Title: Glucosinolate breakdown products in August-harvested red cabbage heads (Brassica oleracea cv. Davaro)

Field-grown heads of the red cabbage cultivar 'Davaro' were harvested in August. They were homogenised in water and incubated to let endogenous myrosinase hydrolyse glucosinolates, and the products were extracted with dichloromethane for GC-MS. Each glucosinolate can give an isothiocyanate, a nitrile or an epithionitrile, and some hydroxylated isothiocyanates cyclise to oxazolidine-2-thiones.

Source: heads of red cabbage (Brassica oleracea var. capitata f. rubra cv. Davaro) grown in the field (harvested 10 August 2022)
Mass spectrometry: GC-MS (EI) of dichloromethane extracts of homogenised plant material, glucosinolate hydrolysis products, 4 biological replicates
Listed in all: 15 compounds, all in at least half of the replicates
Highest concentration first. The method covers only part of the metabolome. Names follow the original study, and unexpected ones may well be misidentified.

Sulforaphane; Iberin; 5-Vinyl-1,3-oxazolidine-2-thione; 5-(Methylsulfinyl)pentanenitrile; 4-Pentenenitrile; 4-(Methylsulfinyl)butanenitrile; 1-Cyano-2-hydroxy-3,4-epithiobutane; 1-Cyano-2,3-epithiopropane; Allyl isothiocyanate; 3-Hydroxypentenenitrile; 4-(Methylsulfanyl)butyl isothiocyanate; 1-Cyano-3,4-epithiobutane; 3-Butenyl isothiocyanate.
3-Butenenitrile; 5-(Methylsulfanyl)pentanenitrile.

Sulforaphane is the dominant product, with iberin second. 5-Vinyl-1,3-oxazolidine-2-thione (goitrin) is the cyclised product of progoitrin hydrolysis. Several epithionitriles derived from sinigrin, gluconapin and progoitrin are also detected at lower levels.